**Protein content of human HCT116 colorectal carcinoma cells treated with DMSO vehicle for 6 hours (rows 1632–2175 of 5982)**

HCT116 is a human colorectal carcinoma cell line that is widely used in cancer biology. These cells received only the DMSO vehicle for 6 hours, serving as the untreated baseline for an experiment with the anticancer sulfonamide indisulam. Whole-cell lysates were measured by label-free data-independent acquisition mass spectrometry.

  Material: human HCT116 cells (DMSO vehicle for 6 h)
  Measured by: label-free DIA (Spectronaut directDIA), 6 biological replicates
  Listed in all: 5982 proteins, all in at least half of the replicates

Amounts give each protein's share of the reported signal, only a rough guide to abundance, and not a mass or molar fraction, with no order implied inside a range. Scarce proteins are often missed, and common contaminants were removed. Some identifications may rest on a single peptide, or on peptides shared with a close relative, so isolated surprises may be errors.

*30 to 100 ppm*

| gene | protein |
| --- | --- |
| AAAS | Aladin |
| AAGAB | Alpha- and gamma-adaptin-binding protein p34 |
| AARSD1 | Alanyl-tRNA editing protein Aarsd1 |
| AASDHPPT | L-aminoadipate-semialdehyde dehydrogenase-phosphopantetheinyl transferase |
| ABCF1 | ATP-binding cassette sub-family F member 1 |
| ABCF2 | ATP-binding cassette sub-family F member 2 |
| ABCF3 | ATP-binding cassette sub-family F member 3 |
| ABRACL | Costars family protein ABRACL |
| ACACA | Acetyl-CoA carboxylase 1 |
| ACAD9 | Complex I assembly factor ACAD9, mitochondrial |
| ACAT2 | Acetyl-CoA acetyltransferase, cytosolic |
| ACOX1 | Peroxisomal acyl-coenzyme A oxidase 1 |
| ADAM10 | Disintegrin and metalloproteinase domain-containing protein 10 |
| ADI1 | Acireductone dioxygenase |
| ADK | Adenosine kinase |
| AGK | Acylglycerol kinase, mitochondrial |
| AHCYL1 | S-adenosylhomocysteine hydrolase-like protein 1 |
| AK6 | Adenylate kinase isoenzyme 6 |
| AKAP8 | A-kinase anchor protein 8 |
| AKR1B1 | Aldo-keto reductase family 1 member B1 |
| ALDOC | Fructose-bisphosphate aldolase C |
| ANAPC1 | Anaphase-promoting complex subunit 1 |
| ANKFY1 | Rabankyrin-5 |
| ANKHD1 | Ankyrin repeat and KH domain-containing protein 1 |
| ANLN | Anillin |
| ANXA4 | Annexin A4 |
| AP3D1 | AP-3 complex subunit delta-1 |
| AP3M1 | AP-3 complex subunit mu-1 |
| ARF5 | ADP-ribosylation factor 5 |
| ARFGAP2 | ADP-ribosylation factor GTPase-activating protein 2 |
| ARFIP1 | Arfaptin-1 |
| ARHGAP29 | Rho GTPase-activating protein 29 |
| ARHGEF6 | Rho guanine nucleotide exchange factor 6 |
| ARIH1 | E3 ubiquitin-protein ligase ARIH1 |
| ARL6IP4 | ADP-ribosylation factor-like protein 6-interacting protein 4 |
| ARL6IP5 | PRA1 family protein 3 |
| ARL8B | ADP-ribosylation factor-like protein 8B |
| ARMT1 | Damage-control phosphatase ARMT1 |
| ARPC5L | Actin-related protein 2/3 complex subunit 5-like protein |
| ASAH1 | Acid ceramidase |
| ATP2B1 | Plasma membrane calcium-transporting ATPase 1 |
| ATP6V1C1 | V-type proton ATPase subunit C 1 |
| ATP6V1E1 | V-type proton ATPase subunit E 1 |
| ATP6V1G1 | V-type proton ATPase subunit G 1 |
| B2M | Beta-2-microglobulin |
| BAZ1B | Tyrosine-protein kinase BAZ1B |
| BLVRA | Biliverdin reductase A |
| BTF3 | Transcription factor BTF3 |
| C11orf68 | UPF0696 protein C11orf68 |
| CAB39 | Calcium-binding protein 39 |
| CALD1 | Caldesmon |
| CARM1 | Histone-arginine methyltransferase CARM1 |
| CASP7 | Caspase-7 |
| CAV2 | Caveolin-2 |
| CAVIN1 | Caveolae-associated protein 1 |
| CCAR1 | Cell division cycle and apoptosis regulator protein 1 |
| CCDC27 | Coiled-coil domain-containing protein 27 |
| CCDC47 | PAT complex subunit CCDC47 |
| CCDC86 | Coiled-coil domain-containing protein 86 |
| CD2AP | CD2-associated protein |
| CD320 | CD320 antigen |
| CDC20 | Cell division cycle protein 20 homolog |
| CDC73 | Parafibromin |
| CETN2 | Centrin-2 |
| CHCHD10 | Coiled-coil-helix-coiled-coil-helix domain-containing protein 10, mitochondrial |
| CHMP1A | Charged multivesicular body protein 1a |
| CHMP5 | Charged multivesicular body protein 5 |
| CIAO2B | Cytosolic iron-sulfur assembly component 2B |
| CISD1 | CDGSH iron-sulfur domain-containing protein 1 |
| CKS1B | Cyclin-dependent kinases regulatory subunit 1 |
| CKS2 | Cyclin-dependent kinases regulatory subunit 2 |
| CLIP1 | CAP-Gly domain-containing linker protein 1 |
| CLPX | ATP-dependent clpX-like chaperone, mitochondrial |
| CNN3 | Calponin-3 |
| CNNM3 | Metal transporter CNNM3 |
| CNOT1 | CCR4-NOT transcription complex subunit 1 |
| CNPY2 | Protein canopy homolog 2 |
| COPS5 | COP9 signalosome complex subunit 5 |
| COPS6 | COP9 signalosome complex subunit 6 |
| COPS8 | COP9 signalosome complex subunit 8 |
| COX20 | Cytochrome c oxidase assembly protein COX20, mitochondrial |
| CPD | Carboxypeptidase D |
| CPS1 | Carbamoyl-phosphate synthase [ammonia], mitochondrial |
| CPSF3 | Cleavage and polyadenylation specificity factor subunit 3 |
| CPSF7 | Cleavage and polyadenylation specificity factor subunit 7 |
| CREB1 | Cyclic AMP-responsive element-binding protein 1 |
| CRYZ | Quinone oxidoreductase |
| CSNK2A2 | Casein kinase II subunit alpha' |
| CTBP2 | C-terminal-binding protein 2 |
| CTR9 | RNA polymerase-associated protein CTR9 homolog |
| CTSL | Procathepsin L |
| CUL1 | Cullin-1 |
| CWF19L1 | CWF19-like protein 1 |
| CYCS | Cytochrome c |
| CYFIP1 | Cytoplasmic FMR1-interacting protein 1 |
| CYP51A1 | Lanosterol 14-alpha demethylase |
| DAG1 | Dystroglycan 1 |
| DBNL | Drebrin-like protein |
| DCAF1 | DDB1- and CUL4-associated factor 1 |
| DCAF13 | DDB1- and CUL4-associated factor 13 |
| DCAF7 | DDB1- and CUL4-associated factor 7 |
| DCK | Deoxycytidine kinase |
| DCTN1 | Dynactin subunit 1 |
| DCTN3 | Dynactin subunit 3 |
| DCUN1D5 | DCN1-like protein 5 |
| DCXR | L-xylulose reductase |
| DDI2 | Protein DDI1 homolog 2 |
| DDX20 | Probable ATP-dependent RNA helicase DDX20 |
| DDX23 | Probable ATP-dependent RNA helicase DDX23 |
| DDX27 | Probable ATP-dependent RNA helicase DDX27 |
| DDX28 | Probable ATP-dependent RNA helicase DDX28 |
| DDX39A | ATP-dependent RNA helicase DDX39A |
| DDX56 | Probable ATP-dependent RNA helicase DDX56 |
| DHCR24 | Delta(24)-sterol reductase |
| DHCR7 | 7-dehydrocholesterol reductase |
| DIABLO | Diablo IAP-binding mitochondrial protein |
| DIAPH1 | Protein diaphanous homolog 1 |
| DIMT1 | Dimethyladenosine transferase |
| DNAAF5 | Dynein axonemal assembly factor 5 |
| DNAJA4 | DnaJ homolog subfamily A member 4 |
| DNAJB11 | DnaJ homolog subfamily B member 11 |
| DNAJC3 | DnaJ homolog subfamily C member 3 |
| DNASE2 | Deoxyribonuclease-2-alpha |
| DNTTIP2 | Deoxynucleotidyltransferase terminal-interacting protein 2 |
| DOHH | Deoxyhypusine hydroxylase |
| DPP7 | Dipeptidyl peptidase 2 |
| DRAP1 | Dr1-associated corepressor |
| DRG2 | Developmentally-regulated GTP-binding protein 2 |
| DUSP12 | Dual specificity protein phosphatase 12 |
| DYNC1I2 | Cytoplasmic dynein 1 intermediate chain 2 |
| DYNC1LI2 | Cytoplasmic dynein 1 light intermediate chain 2 |
| DYNLL1 | Dynein light chain 1, cytoplasmic |
| DYNLL2 | Dynein light chain 2, cytoplasmic |
| ECHDC1 | Ethylmalonyl-CoA decarboxylase |
| ECPAS | Proteasome adapter and scaffold protein ECM29 |
| EHD3 | EH domain-containing protein 3 |
| EI24 | Etoposide-induced protein 2.4 homolog |
| EIF4A2 | Eukaryotic initiation factor 4A-II |
| ELP3 | Elongator complex protein 3 |
| ELP5 | Elongator complex protein 5 |
| EML4 | Echinoderm microtubule-associated protein-like 4 |
| EMP3 | Epithelial membrane protein 3 |
| ENDOD1 | Endonuclease domain-containing 1 protein |
| ENSA | Alpha-endosulfine |
| EPB41L2 | Band 4.1-like protein 2 |
| EPHB2 | Ephrin type-B receptor 2 |
| EPHX1 | Epoxide hydrolase 1 |
| EPS8 | Epidermal growth factor receptor kinase substrate 8 |
| ERI1 | 3'-5' exoribonuclease 1 |
| ESF1 | ESF1 homolog |
| ESRP1 | Epithelial splicing regulatory protein 1 |
| ESYT2 | Extended synaptotagmin-2 |
| EXOSC10 | Exosome complex component 10 |
| EXOSC4 | Exosome complex component RRP41 |
| EXOSC5 | Exosome complex component RRP46 |
| EXOSC6 | Exosome complex component MTR3 |
| EXOSC7 | Exosome complex component RRP42 |
| EXOSC8 | Exosome complex component RRP43 |
| FAHD1 | Oxaloacetate tautomerase FAHD1, mitochondrial |
| FAM120A | Constitutive coactivator of PPAR-gamma-like protein 1 |
| FAM162A | Protein FAM162A |
| FAM50A | Protein FAM50A |
| FKBP1A | Peptidyl-prolyl cis-trans isomerase FKBP1A |
| FKBP5 | Peptidyl-prolyl cis-trans isomerase FKBP5 |
| FOXK1 | Forkhead box protein K1 |
| GALK1 | Galactokinase |
| GEMIN4 | Gem-associated protein 4 |
| GEMIN5 | Gem-associated protein 5 |
| GIGYF2 | GRB10-interacting GYF protein 2 |
| GLRX5 | Glutaredoxin-related protein 5, mitochondrial |
| GMFB | Glia maturation factor beta |
| GNA11 | Guanine nucleotide-binding protein subunit alpha-11 |
| GNA13 | Guanine nucleotide-binding protein subunit alpha-13 |
| GNAI1 | Guanine nucleotide-binding protein G(i) subunit alpha-1 |
| GNAS | Guanine nucleotide-binding protein G(s) subunit alpha isoforms short |
| GNG10 | Guanine nucleotide-binding protein G(I)/G(S)/G(O) subunit gamma-10 |
| GNG12 | Guanine nucleotide-binding protein G(I)/G(S)/G(O) subunit gamma-12 |
| GNG5 | Guanine nucleotide-binding protein G(I)/G(S)/G(O) subunit gamma-5 |
| GNPDA1 | Glucosamine-6-phosphate deaminase 1 |
| GNS | N-acetylglucosamine-6-sulfatase |
| GOLM1 | Golgi membrane protein 1 |
| GPHN | Gephyrin |
| GPX1 | Glutathione peroxidase 1 |
| GSDMD | Gasdermin-D |
| GTF2H2/GTF2H2C | General transcription factor IIH subunit 2 |
| HAT1 | Histone acetyltransferase type B catalytic subunit |
| HBS1L | HBS1-like protein |
| HCCS | Holocytochrome c-type synthase |
| HCFC1 | Host cell factor 1 |
| HDHD5 | Haloacid dehalogenase-like hydrolase domain-containing 5 |
| HEATR1 | HEAT repeat-containing protein 1 |
| HEBP2 | Heme-binding protein 2 |
| HECTD1 | E3 ubiquitin-protein ligase HECTD1 |
| HELLS | Lymphoid-specific helicase |
| HGH1 | Protein HGH1 homolog |
| HIBADH | 3-hydroxyisobutyrate dehydrogenase, mitochondrial |
| HPF1 | Histone PARylation factor 1 |
| HSBP1 | Heat shock factor-binding protein 1 |
| HSD17B12 | Very-long-chain 3-oxoacyl-CoA reductase |
| HSPA14 | Heat shock 70 kDa protein 14 |
| HSPA4L | Heat shock 70 kDa protein 4L |
| HTATSF1 | 17S U2 SnRNP complex component HTATSF1 |
| IFITM3 | Interferon-induced transmembrane protein 3 |
| IGBP1 | Immunoglobulin-binding protein 1 |
| IGF2BP3 | Insulin-like growth factor 2 mRNA-binding protein 3 |
| ILVBL | 2-hydroxyacyl-CoA lyase 2 |
| IMP3 | U3 small nucleolar ribonucleoprotein protein IMP3 |
| IPO9 | Importin-9 |
| IRF2BPL | Probable E3 ubiquitin-protein ligase IRF2BPL |
| IST1 | IST1 homolog |
| ITGA2 | Integrin alpha-2 |
| IWS1 | Protein IWS1 homolog |
| JMJD6 | Bifunctional arginine demethylase and lysyl-hydroxylase JMJD6 |
| KDSR | 3-ketodihydrosphingosine reductase |
| KLC2 | Kinesin light chain 2 |
| LAMP2 | Lysosome-associated membrane glycoprotein 2 |
| LAMTOR1 | Ragulator complex protein LAMTOR1 |
| LANCL1 | Glutathione S-transferase LANCL1 |
| LIG1 | DNA ligase 1 |
| LLPH | Protein LLP homolog |
| LPCAT1 | Lysophosphatidylcholine acyltransferase 1 |
| LPP | Lipoma-preferred partner |
| LRRFIP2 | Leucine-rich repeat flightless-interacting protein 2 |
| LSG1 | Large subunit GTPase 1 homolog |
| LSM1 | U6 snRNA-associated Sm-like protein LSm1 |
| LSM14A | Protein LSM14 homolog A |
| LSM14B | Protein LSM14 homolog B |
| LSR | Lipolysis-stimulated lipoprotein receptor |
| LTV1 | Protein LTV1 homolog |
| MACROH2A2 | Core histone macro-H2A.2 |
| MAK16 | Protein MAK16 homolog |
| MAL2 | Protein MAL2 |
| MANF | Mesencephalic astrocyte-derived neurotrophic factor |
| MAP1S | Microtubule-associated protein 1S |
| MAP2K1 | Dual specificity mitogen-activated protein kinase kinase 1 |
| MAP2K2 | Dual specificity mitogen-activated protein kinase kinase 2 |
| MAP7 | Ensconsin |
| MCTS1 | Malignant T-cell-amplified sequence 1 |
| MDC1 | Mediator of DNA damage checkpoint protein 1 |
| MEMO1 | Protein MEMO1 |
| MGST1 | Microsomal glutathione S-transferase 1 |
| MICOS13 | MICOS complex subunit MIC13 |
| MIEN1 | Migration and invasion enhancer 1 |
| MISP | Mitotic interactor and substrate of PLK1 |
| MOB4 | MOB-like protein phocein |
| MORF4L1 | Mortality factor 4-like protein 1 |
| MORF4L2 | Mortality factor 4-like protein 2 |
| MPHOSPH10 | U3 small nucleolar ribonucleoprotein protein MPP10 |
| MPST | 3-mercaptopyruvate sulfurtransferase |
| MRFAP1 | MORF4 family-associated protein 1 |
| MRPL11 | Large ribosomal subunit protein uL11m |
| MRPL13 | Large ribosomal subunit protein uL13m |
| MRPL18 | Large ribosomal subunit protein uL18m |
| MRPL19 | Large ribosomal subunit protein bL19m |
| MRPL2 | Large ribosomal subunit protein uL2m |
| MRPL34 | Large ribosomal subunit protein bL34m |
| MRPL40 | Large ribosomal subunit protein mL40 |
| MRPL41 | Large ribosomal subunit protein mL41 |
| MRPL46 | Large ribosomal subunit protein mL46 |
| MRPL47 | Large ribosomal subunit protein uL29m |
| MRPL49 | Large ribosomal subunit protein mL49 |
| MRPS10 | Small ribosomal subunit protein uS10m |
| MRPS11 | Small ribosomal subunit protein uS11m |
| MRPS2 | Small ribosomal subunit protein uS2m |
| MRPS31 | Small ribosomal subunit protein mS31 |
| MRPS34 | Small ribosomal subunit protein mS34 |
| MRPS5 | Small ribosomal subunit protein uS5m |
| MRPS6 | Small ribosomal subunit protein bS6m |
| MRPS7 | Small ribosomal subunit protein uS7m |
| MRPS9 | Small ribosomal subunit protein uS9m |
| MRRF | Ribosome-recycling factor, mitochondrial |
| MSH2 | DNA mismatch repair protein Msh2 |
| MSH6 | DNA mismatch repair protein Msh6 |
| MT-ATP6 | ATP synthase F(0) complex subunit a |
| MT-CO1 | Cytochrome c oxidase subunit 1 |
| MTCH2 | Mitochondrial carrier homolog 2 |
| MYCBP | c-Myc-binding protein |
| MYH14 | Myosin-14 |
| MYL9 | Myosin regulatory light polypeptide 9 |
| MYO6 | Unconventional myosin-VI |
| MZT1 | Mitotic-spindle organizing protein 1 |
| NAA25 | N-alpha-acetyltransferase 25, NatB auxiliary subunit |
| NAPA | Alpha-soluble NSF attachment protein |
| NAPG | Gamma-soluble NSF attachment protein |
| NAPRT | Nicotinate phosphoribosyltransferase |
| NCAPH | Condensin complex subunit 2 |
| NCBP2AS2 | Protein NCBP2AS2 |
| NCEH1 | Neutral cholesterol ester hydrolase 1 |
| NCLN | BOS complex subunit NCLN |
| NCOA5 | Nuclear receptor coactivator 5 |
| NDUFA9 | NADH dehydrogenase [ubiquinone] 1 alpha subcomplex subunit 9, mitochondrial |
| NDUFAB1 | Acyl carrier protein, mitochondrial |
| NDUFAF3 | NADH dehydrogenase [ubiquinone] 1 alpha subcomplex assembly factor 3 |
| NDUFB11 | NADH dehydrogenase [ubiquinone] 1 beta subcomplex subunit 11, mitochondrial |
| NDUFB2 | NADH dehydrogenase [ubiquinone] 1 beta subcomplex subunit 2, mitochondrial |
| NDUFB4 | NADH dehydrogenase [ubiquinone] 1 beta subcomplex subunit 4 |
| NDUFS4 | NADH dehydrogenase [ubiquinone] iron-sulfur protein 4, mitochondrial |
| NDUFS5 | NADH dehydrogenase [ubiquinone] iron-sulfur protein 5 |
| NDUFS6 | NADH dehydrogenase [ubiquinone] iron-sulfur protein 6, mitochondrial |
| NDUFS7 | NADH dehydrogenase [ubiquinone] iron-sulfur protein 7, mitochondrial |
| NECAP1 | Adaptin ear-binding coat-associated protein 1 |
| NELFCD | Negative elongation factor C/D |
| NIF3L1 | NIF3-like protein 1 |
| NIFK | MKI67 FHA domain-interacting nucleolar phosphoprotein |
| NIT1 | Deaminated glutathione amidase |
| NKRF | NF-kappa-B-repressing factor |
| NLE1 | Notchless protein homolog 1 |
| NLN | Neurolysin, mitochondrial |
| NLRP2 | NACHT, LRR and PYD domains-containing protein 2 |
| NOL10 | Nucleolar protein 10 |
| NOL3 | Nucleolar protein 3 |
| NOL6 | Nucleolar protein 6 |
| NOP16 | Nucleolar protein 16 |
| NOP53 | Ribosome biogenesis protein NOP53 |
| NOSIP | Nitric oxide synthase-interacting protein |
| NPC2 | NPC intracellular cholesterol transporter 2 |
| NPTN | Neuroplastin |
| NQO2 | Ribosyldihydronicotinamide dehydrogenase [quinone] |
| NSDHL | Sterol-4-alpha-carboxylate 3-dehydrogenase, decarboxylating |
| NT5C2 | Cytosolic purine 5'-nucleotidase |
| NUBP2 | Cytosolic Fe-S cluster assembly factor NUBP2 |
| NUDT2 | Bis(5'-nucleosyl)-tetraphosphatase [asymmetrical] |
| NUMA1 | Nuclear mitotic apparatus protein 1 |
| NUP153 | Nuclear pore complex protein Nup153 |
| NUP205 | Nuclear pore complex protein Nup205 |
| NUP35 | Nucleoporin NUP35 |
| NUP37 | Nucleoporin Nup37 |
| NUP85 | Nuclear pore complex protein Nup85 |
| NXF1 | Nuclear RNA export factor 1 |
| NXN | Nucleoredoxin |
| OSBP | Oxysterol-binding protein 1 |
| OVCA2 | Esterase OVCA2 |
| OXCT1 | Succinyl-CoA:3-ketoacid coenzyme A transferase 1, mitochondrial |
| PAF1 | RNA polymerase II-associated factor 1 homolog |
| PAIP2 | Polyadenylate-binding protein-interacting protein 2 |
| PARVA | Alpha-parvin |
| PAXBP1 | PAX3- and PAX7-binding protein 1 |
| PCNP | PEST proteolytic signal-containing nuclear protein |
| PCYOX1 | Prenylcysteine oxidase 1 |
| PDE12 | 2',5'-phosphodiesterase 12 |
| PDHX | Pyruvate dehydrogenase protein X component, mitochondrial |
| PDIA5 | Protein disulfide-isomerase A5 |
| PDLIM5 | PDZ and LIM domain protein 5 |
| PDXDC1 | Pyridoxal-dependent decarboxylase domain-containing protein 1 |
| PDXK | Pyridoxal kinase |
| PEF1 | Peflin |
| PEPD | Xaa-Pro dipeptidase |
| PFAS | Phosphoribosylformylglycinamidine synthase |
| PIH1D1 | PIH1 domain-containing protein 1 |
| PIN4 | Peptidyl-prolyl cis-trans isomerase NIMA-interacting 4 |
| PITRM1 | Presequence protease, mitochondrial |
| PKN1 | Serine/threonine-protein kinase N1 |
| PMVK | Phosphomevalonate kinase |
| PNPT1 | Polyribonucleotide nucleotidyltransferase 1, mitochondrial |
| POLD2 | DNA polymerase delta subunit 2 |
| POLR1B | DNA-directed RNA polymerase I subunit RPA2 |
| POLR1E | DNA-directed RNA polymerase I subunit RPA49 |
| POLR1G | DNA-directed RNA polymerase I subunit RPA34 |
| POLR2A | DNA-directed RNA polymerase II subunit RPB1 |
| POLR2B | DNA-directed RNA polymerase II subunit RPB2 |
| POLR2C | DNA-directed RNA polymerase II subunit RPB3 |
| PON2 | Serum paraoxonase/arylesterase 2 |
| PPCS | Phosphopantothenate--cysteine ligase |
| PPIF | Peptidyl-prolyl cis-trans isomerase F, mitochondrial |
| PPIG | Peptidyl-prolyl cis-trans isomerase G |
| PPIL4 | Peptidyl-prolyl cis-trans isomerase-like 4 |
| PPP1R12A | Protein phosphatase 1 regulatory subunit 12A |
| PPP1R14B | Protein phosphatase 1 regulatory subunit 14B |
| PPP1R7 | Protein phosphatase 1 regulatory subunit 7 |
| PPP2CA | Serine/threonine-protein phosphatase 2A catalytic subunit alpha isoform |
| PPP4R2 | Serine/threonine-protein phosphatase 4 regulatory subunit 2 |
| PPP6R3 | Serine/threonine-protein phosphatase 6 regulatory subunit 3 |
| PREB | Guanine nucleotide-exchange factor SEC12 |
| PRKAA1 | 5'-AMP-activated protein kinase catalytic subunit alpha-1 |
| PRKACB | cAMP-dependent protein kinase catalytic subunit beta |
| PRPF31 | U4/U6 small nuclear ribonucleoprotein Prp31 |
| PRPF38A | Pre-mRNA-splicing factor 38A |
| PRPS1 | Ribose-phosphate pyrophosphokinase 1 |
| PSMF1 | Proteasome inhibitor PI31 subunit |
| PSMG1 | Proteasome assembly chaperone 1 |
| PSMG2 | Proteasome assembly chaperone 2 |
| PTRH2 | Peptidyl-tRNA hydrolase 2, mitochondrial |
| PTRHD1 | Putative peptidyl-tRNA hydrolase PTRHD1 |
| PWP1 | Periodic tryptophan protein 1 homolog |
| PYM1 | Partner of Y14 and mago |
| QDPR | Dihydropteridine reductase |
| RAB21 | Ras-related protein Rab-21 |
| RAC2 | Ras-related C3 botulinum toxin substrate 2 |
| RAE1 | mRNA export factor RAE1 |
| RALB | Ras-related protein Ral-B |
| RAP1A | Ras-related protein Rap-1A |
| RAP1GDS1 | Rap1 GTPase-GDP dissociation stimulator 1 |
| RBM10 | RNA-binding protein 10 |
| RBM26 | RNA-binding protein 26 |
| RBM42 | RNA-binding protein 42 |
| RECQL | ATP-dependent DNA helicase Q1 |
| RER1 | Protein RER1 |
| REXO2 | Oligoribonuclease, mitochondrial |
| RFC5 | Replication factor C subunit 5 |
| RNF126 | E3 ubiquitin-protein ligase RNF126 |
| RNF20 | E3 ubiquitin-protein ligase BRE1A |
| RNMT | mRNA cap guanine-N(7) methyltransferase |
| ROCK1 | Rho-associated protein kinase 1 |
| ROCK2 | Rho-associated protein kinase 2 |
| RPA2 | Replication protein A 32 kDa subunit |
| RPE | Ribulose-phosphate 3-epimerase |
| RPF1 | Ribosome production factor 1 |
| RPL7L1 | Ribosomal protein uL30-like |
| RPLP1 | Large ribosomal subunit protein P1 |
| RPRD1A | Regulation of nuclear pre-mRNA domain-containing protein 1A |
| RPS6KA3 | Ribosomal protein S6 kinase alpha-3 |
| RRP15 | RRP15-like protein |
| RSU1 | Ras suppressor protein 1 |
| RUFY1 | RUN and FYVE domain-containing protein 1 |
| RWDD1 | RWD domain-containing protein 1 |
| SAP30BP | SAP30-binding protein |
| SART1 | U4/U6.U5 tri-snRNP-associated protein 1 |
| SBDS | Ribosome maturation protein SBDS |
| SCARB2 | Lysosome membrane protein 2 |
| SCFD1 | Sec1 family domain-containing protein 1 |
| SCO1 | Protein SCO1 homolog, mitochondrial |
| SCRIB | Protein scribble homolog |
| SDF2L1 | Stromal cell-derived factor 2-like protein 1 |
| SEC23B | Protein transport protein Sec23B |
| SEC23IP | SEC23-interacting protein |
| SEC24C | Protein transport protein Sec24C |
| SEC62 | Translocation protein SEC62 |
| SEPTIN11 | Septin-11 |
| SEPTIN8 | Septin-8 |
| SERPINB8 | Serpin B8 |
| SERPINB9 | Serpin B9 |
| SF3B5 | Splicing factor 3B subunit 5 |
| SH2D4A | SH2 domain-containing protein 4A |
| SH3BP1 | SH3 domain-binding protein 1 |
| SLC16A1 | Monocarboxylate transporter 1 |
| SLC25A1 | Tricarboxylate transport protein, mitochondrial |
| SLC25A22 | Mitochondrial glutamate carrier 1 |
| SLTM | SAFB-like transcription modulator |
| SMARCD2 | SWI/SNF-related matrix-associated actin-dependent regulator of chromatin subfamily D member 2 |
| SMC1A | Structural maintenance of chromosomes protein 1A |
| SMC2 | Structural maintenance of chromosomes protein 2 |
| SMC3 | Structural maintenance of chromosomes protein 3 |
| SMIM20 | Small integral membrane protein 20 |
| SMN1 | Survival motor neuron protein |
| SMPD4 | Sphingomyelin phosphodiesterase 4 |
| SNAP23 | Synaptosomal-associated protein 23 |
| SNRPD1 | Small nuclear ribonucleoprotein Sm D1 |
| SNX2 | Sorting nexin-2 |
| SNX5 | Sorting nexin-5 |
| SNX9 | Sorting nexin-9 |
| SP1 | Transcription factor Sp1 |
| SPEN | Msx2-interacting protein |
| SPINT2 | Kunitz-type protease inhibitor 2 |
| SPTLC1 | Serine palmitoyltransferase 1 |
| SPTLC2 | Serine palmitoyltransferase 2 |
| SQOR | Sulfide:quinone oxidoreductase, mitochondrial |
| SQSTM1 | Sequestosome-1 |
| SRPK1 | SRSF protein kinase 1 |
| SRXN1 | Sulfiredoxin-1 |
| STAM | Signal transducing adapter molecule 1 |
| STUB1 | E3 ubiquitin-protein ligase CHIP |
| SUCLA2 | Succinate--CoA ligase [ADP-forming] subunit beta, mitochondrial |
| SUMF2 | Inactive C-alpha-formylglycine-generating enzyme 2 |
| SUN1 | SUN domain-containing protein 1 |
| SUPT4H1 | Transcription elongation factor SPT4 |
| SUPT5H | Transcription elongation factor SPT5 |
| SUPT6H | Transcription elongation factor SPT6 |
| SYNJ2BP | Synaptojanin-2-binding protein |
| TACSTD2 | Tumor-associated calcium signal transducer 2 |
| TATDN1 | Deoxyribonuclease TATDN1 |
| TBCD | Tubulin-specific chaperone D |
| TBL1XR1 | F-box-like/WD repeat-containing protein TBL1XR1 |
| TBL2 | Transducin beta-like protein 2 |
| TBRG4 | FAST kinase domain-containing protein 4 |
| TFB2M | Dimethyladenosine transferase 2, mitochondrial |
| THUMPD1 | THUMP domain-containing protein 1 |
| TIMELESS | Protein timeless homolog |
| TIMM50 | Mitochondrial import inner membrane translocase subunit TIM50 |
| TIMM8A | Mitochondrial import inner membrane translocase subunit Tim8 A |
| TIPRL | TIP41-like protein |
| TM9SF4 | Transmembrane 9 superfamily member 4 |
| TMCO1 | Calcium load-activated calcium channel |
| TMED2 | Transmembrane emp24 domain-containing protein 2 |
| TMEM109 | Voltage-gated monoatomic cation channel TMEM109 |
| TMEM33 | Transmembrane protein 33 |
| TMEM43 | Transmembrane protein 43 |
| TNPO3 | Transportin-3 |
| TOMM22 | Mitochondrial import receptor subunit TOM22 homolog |
| TOMM34 | Mitochondrial import receptor subunit TOM34 |
| TOMM5 | Mitochondrial import receptor subunit TOM5 homolog |
| TP53BP1 | TP53-binding protein 1 |
| TPM2 | Tropomyosin beta chain |
| TPP2 | Tripeptidyl-peptidase 2 |
| TRAPPC3 | Trafficking protein particle complex subunit 3 |
| TRIM47 | E3 ubiquitin-protein ligase TRIM47 |
| TRIOBP | TRIO and F-actin-binding protein |
| TRIP13 | Pachytene checkpoint protein 2 homolog |
| TRIR | Telomerase RNA component interacting RNase |
| TSG101 | Tumor susceptibility gene 101 protein |
| TST | Thiosulfate sulfurtransferase |
| TTC1 | Tetratricopeptide repeat protein 1 |
| TTC4 | Tetratricopeptide repeat protein 4 |
| TUBB3 | Tubulin beta-3 chain |
| TVP23C/TVP23B | Golgi apparatus membrane protein TVP23 homolog C |
| TXLNA | Alpha-taxilin |
| UBA3 | NEDD8-activating enzyme E1 catalytic subunit |
| UBE2A | Ubiquitin-conjugating enzyme E2 A |
| UBE2E1 | Ubiquitin-conjugating enzyme E2 E1 |
| UBE2H | Ubiquitin-conjugating enzyme E2 H |
| UBL4A | Ubiquitin-like protein 4A |
| UBQLN4 | Ubiquilin-4 |
| UCHL3 | Ubiquitin carboxyl-terminal hydrolase isozyme L3 |
| UFC1 | Ubiquitin-fold modifier-conjugating enzyme 1 |
| UQCRH | Cytochrome b-c1 complex subunit 6, mitochondrial |
| URM1 | Ubiquitin-related modifier 1 |
| UROD | Uroporphyrinogen decarboxylase |
| USP15 | Ubiquitin carboxyl-terminal hydrolase 15 |
| UTP14A | U3 small nucleolar RNA-associated protein 14 homolog A |
| UTP15 | U3 small nucleolar RNA-associated protein 15 homolog |
| UTP18 | U3 small nucleolar RNA-associated protein 18 homolog |
| UTP3 | Something about silencing protein 10 |
| UTP4 | U3 small nucleolar RNA-associated protein 4 homolog |
| VAMP2 | Vesicle-associated membrane protein 2 |
| VAMP3 | Vesicle-associated membrane protein 3 |
| VASP | Vasodilator-stimulated phosphoprotein |
| VMA21 | Vacuolar ATPase assembly integral membrane protein VMA21 |
| VPS4A | Vacuolar protein sorting-associated protein 4A |
| WASF2 | Actin-binding protein WASF2 |
| WBP2 | WW domain-binding protein 2 |
| WDR82 | WD repeat-containing protein 82 |
| WRNIP1 | ATPase WRNIP1 |
| YARS2 | Tyrosine--tRNA ligase, mitochondrial |
| YME1L1 | ATP-dependent zinc metalloprotease YME1L1 |
| YRDC | Threonylcarbamoyl-AMP synthase |
| YTHDF2 | YTH domain-containing family protein 2 |
| ZC3HAV1 | Zinc finger CCCH-type antiviral protein 1 |
| ZFAND1 | AN1-type zinc finger protein 1 |
| ZFR | Zinc finger RNA-binding protein |
| ZMPSTE24 | CAAX prenyl protease 1 homolog |
| ZNF292 | Zinc finger protein 292 |
| ZNF326 | DBIRD complex subunit ZNF326 |
| ZNF843 | Zinc finger protein 843 |
| ZPR1 | Zinc finger protein ZPR1 |
| ZRANB2 | Zinc finger Ran-binding domain-containing protein 2 |